Rattus norvegicus CDK5 regulatory subunit-associated protein 3 (Cdk5rap3)

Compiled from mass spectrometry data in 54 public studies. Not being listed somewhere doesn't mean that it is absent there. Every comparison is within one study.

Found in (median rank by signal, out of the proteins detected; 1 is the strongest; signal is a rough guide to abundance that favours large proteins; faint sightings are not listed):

  spleen; #210 of 2600 (1 study)
  spermatids; #380 of 4200 (1 study)
  spermatocytes; #390 of 4300 (1 study)
  skeletal muscle; #500 of 1700 (1 study)
  prostate; #780 of 3900 (1 study)
  Sertoli cells; #1000 of 4400 (1 study)
  INS-1E cells; #1300 of 6300 (2 studies, 750 to 1800)
  testis; #940 of 3000 (4 studies, 130 to 1700)
  submandibular gland; #1200 of 4700 (1 study)
  bone marrow mesenchymal stromal cells; #1700 of 7300 (1 study)
  INS-1 832/13 cells; #1200 of 3200 (1 study)
  liver; #1400 of 3500 (9 studies, middle half 1200 to 1700)
  R28 cells; #1600 of 4200 (1 study)
  NR8383 cells; #1900 of 6000 (1 study)
  cardiomyocytes; #1700 of 4700 (2 studies, 1400 to 2000)
  atrial cardiomyocytes; #1700 of 4400 (1 study)
  RCS cells; #1500 of 3400 (1 study)
  nucleus accumbens; #2100 of 5900 (2 studies, 2000 to 2200)
  neurointermediate lobe of pituitary; #2400 of 7400 (2 studies, 2100 to 2700)
  brain; #1600 of 3100 (4 studies, 600 to 5700)
  heart; #1900 of 4200 (4 studies, 310 to 3700)
  medial prefrontal cortex; #2100 of 4500 (1 study)
  lateral septum; #1900 of 3800 (1 study)
  primary hepatocytes; #1500 of 2200 (1 study)
  astrocytes; #1900 of 3700 (1 study)
  spinal cord; #2600 of 6200 (3 studies, 2100 to 3300)
  oligodendrocyte precursor cells; #1900 of 3400 (1 study)
  cardiac fibroblasts; #1800 of 2800 (1 study)
  kidney; #2500 of 5100 (5 studies, 590 to 3600)
  frontal cortex; #2800 of 6700 (1 study)
  lung; #2500 of 5100 (3 studies, 320 to 2600)
  INS-1 cells; #2700 of 5000 (1 study)
  right atrium; #3000 of 5700 (1 study)
  hippocampus; #3200 of 6800 (4 studies, 2300 to 4100)
  trigeminal ganglion; #2800 of 4800 (1 study)
  right ventricle; #3000 of 5300 (1 study)
  primitive heart tube; #3400 of 7100 (1 study)
  left atrium; #3100 of 5600 (1 study)
  glomerulus; #3200 of 6200 (1 study)
  kidney tubules; #3200 of 5900 (1 study)
  cortical neurons; #2800 of 4700 (1 study)
  heart primordium; #3500 of 7200 (1 study)
  left ventricle; #3300 of 5400 (1 study)

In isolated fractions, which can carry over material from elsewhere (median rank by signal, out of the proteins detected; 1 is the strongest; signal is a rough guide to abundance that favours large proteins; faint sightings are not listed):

  spermatids, manchette; #380 of 1700 (1 study)
  INS-1E cells, membranes; #970 of 9300 (1 study)
  liver, microsomes; #1100 of 5400 (1 study)
  INS-1E cells, nucleus; #2100 of 9300 (1 study)

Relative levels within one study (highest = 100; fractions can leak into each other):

  testis 100, liver 90, spleen 75, heart 75, down to skeletal muscle 30
  testis 100, kidney 39, lung 35, skeletal muscle 27
  fractions of INS-1E cells: membranes 100, whole 48, nucleus 44, cytoplasm 3

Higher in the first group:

  ATG5 knockout vs wild type [rat PC12 cells (total cell lysate)]: quantified only in ATG5 KO (n=3)

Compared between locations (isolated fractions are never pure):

  cytoplasm vs total lysate [Rattus norvegicus INS-1E cells]: 17x lower (n=3)
  membrane fraction vs total lysate [Rattus norvegicus INS-1E cells]: 1.7x higher (n=3)
  liver vs brain [Rattus norvegicus]: 2.6x higher (n=8, technical repeats)
  testis vs kidney [Rattus norvegicus]: 2.6x higher (n=4)